Title: Lipid profile of fasting blood plasma from healthy normal-weight adults (rows 1–146 of 293)

Fasting blood (10–12 hours) was collected from healthy volunteers of normal body mass index, who served as controls in a study of fatty liver disease. Lipids were extracted with methyl-tert-butyl ether and profiled by reversed-phase (CSH C18) liquid chromatography–mass spectrometry.

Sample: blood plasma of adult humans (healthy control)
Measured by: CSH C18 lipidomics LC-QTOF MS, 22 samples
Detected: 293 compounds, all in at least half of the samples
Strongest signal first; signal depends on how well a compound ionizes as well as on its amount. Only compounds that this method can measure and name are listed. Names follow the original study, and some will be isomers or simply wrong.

Rank	Metabolite	Seen in
1	PC 34:2	22/22
2	TG 52:3	22/22
3	PC 36:2	22/22
4	PC 36:4	22/22
5	PC 34:1	22/22
6	TG 52:2	22/22
7	CE 18:2	22/22
8	PC 38:4	22/22
9	PC 38:6	22/22
10	PC 36:3	22/22
11	TG 52:4	22/22
12	TG 50:2	22/22
13	SM 34:1;O2	22/22
14	TG 54:4	22/22
15	TG 54:3	22/22
16	PC 36:5	22/22
17	LPC 16:0	22/22
18	TG 54:5	22/22
19	Palmitic acid	22/22
20	PC 38:5	22/22
21	TG 50:1	22/22
22	SM 36:2;O2	22/22
23	CE 18:1	22/22
24	TG 50:3	22/22
25	PC 36:1	22/22
26	TG 48:1	22/22
27	PC 32:1	22/22
28	CE 20:4	22/22
29	LPC 18:2	22/22
30	PC 38:3	22/22
31	SM 42:2;O2	22/22
32	PC 40:6	22/22
33	Linoleic acid	22/22
34	SM 40:1;O2	22/22
35	LPC 18:0	22/22
36	TG 56:7	22/22
37	Cholesterol	22/22
38	TG 56:6	22/22
39	PC 40:7	22/22
40	TG 54:6	22/22
41	SM 42:3;O2	22/22
42	SM 36:1;O2	22/22
43	SM 42:1;O2	22/22
44	TG 54:2	22/22
45	LPC 18:1	22/22
46	SM 34:2;O2	22/22
47	SM 40:2;O2	22/22
48	TG 52:1	22/22
49	PC P-36:4 or PC O-36:5	22/22
50	PC 40:5	22/22
51	PC 32:0	22/22
52	SM 38:1;O2	22/22
53	TG 52:5	22/22
54	PC 35:2	22/22
55	PC O-36:4	22/22
56	PC 30:0	22/22
57	TG 48:2	22/22
58	SM 41:1;O2	22/22
59	PC P-38:4 or PC O-38:5	22/22
60	TG 48:0	22/22
61	SM 32:1;O2	22/22
62	TG 50:4	22/22
63	PC P-34:2 or PC O-34:3	22/22
64	PC 34:3	22/22
65	SM 42:2	22/22
66	TG 56:5	22/22
67	SM 41:2;O2	22/22
68	Cer 42:1;O2	22/22
69	TG 56:8	22/22
70	PI 18:0_20:4	22/22
71	TG 51:2	22/22
72	GlcCer 34:1;O2	22/22
73	LPC 20:4	22/22
74	SM 38:2;O2	22/22
75	PC 33:2	22/22
76	SM 33:1;O2	22/22
77	PC P-34:1 or PC O-34:2	22/22
78	PC P-38:5 or PC O-38:6	22/22
79	TG 53:3	22/22
80	SM 39:1;O2	22/22
81	TG 51:3	22/22
82	SM 34:0;O2	22/22
83	PC 32:2	22/22
84	PC O-38:4	22/22
85	TG 53:2	22/22
86	CE 20:3	22/22
87	PC P-38:6 or PC O-38:7	22/22
88	PE 38:4	22/22
89	PC 33:1	22/22
90	Oleic acid	22/22
91	TG 46:1	22/22
92	PC 35:3	22/22
93	TG 18:1_18:2_20:3	22/22
94	TG 50:0	22/22
95	TG 58:8	22/22
96	TG 48:3	22/22
97	Cer 42:2;O2	22/22
98	CE 22:6	22/22
99	PC 35:1	22/22
100	CE 18:3	22/22
101	TG 49:2	22/22
102	PC 34:0	22/22
103	PC 38:2	22/22
104	PE P-38:4 or PE O-38:5	22/22
105	TG 46:0	22/22
106	PC 37:4	22/22
107	Cer 40:1;O2	22/22
108	Myristic acid	22/22
109	TG 53:4	22/22
110	PE 36:2	22/22
111	Cer 41:1;O2	22/22
112	TG 49:1	22/22
113	CE 20:5	22/22
114	PC 40:4	22/22
115	CE 16:1	22/22
116	TG 54:7	22/22
117	PC P-36:3 or PC O-36:4	22/22
118	TG 46:2	22/22
119	PC O-32:0	22/22
120	PE 38:6	22/22
121	PC 37:5	21/22
122	TG 51:1	22/22
123	PC O-38:5	22/22
124	TG 58:9	22/22
125	Linolenic acid	22/22
126	TG 54:1	22/22
127	PC P-40:6 or PC O-40:7	22/22
128	LPC 20:3	22/22
129	PC O-32:1	22/22
130	PC 35:4	22/22
131	PE O-36:5	22/22
132	Arachidonic acid	22/22
133	PC 39:6	22/22
134	PE P-38:5 or PE O-38:6	22/22
135	PE 36:1	22/22
136	PC P-36:5 or PC O-36:6	22/22
137	PE 36:4	22/22
138	PE O-36:3	22/22
139	TG 51:4	22/22
140	PC P-32:1 or PC O-32:2	22/22
141	PC 34:4	22/22
142	PE 34:2	22/22
143	CE 16:0	22/22
144	SM 37:1;O2	22/22
145	CAR 18:1	22/22
146	DG 36:3	22/22

Phosphatidylcholines lead the list, with PC 34:2 first. This matches their role as the main surface lipid of circulating lipoproteins. Cholesteryl linoleate (CE 18:2), sphingomyelin 34:1 and lysophosphatidylcholine 16:0, all characteristic of plasma, rank high, alongside triacylglycerols carried in very-low-density lipoproteins.